Daphnia magna APZ42_011758 Gamma-interferon-inducible lysosomal thiol reductase

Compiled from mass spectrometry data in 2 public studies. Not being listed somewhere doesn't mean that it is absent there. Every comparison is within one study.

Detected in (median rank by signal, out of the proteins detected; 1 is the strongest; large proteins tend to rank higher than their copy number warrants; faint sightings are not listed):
- gut; #280 of 5000 (1 study)
- whole body; #420 of 4400 (1 study)
- whole organism; #1200 of 2300 (1 study)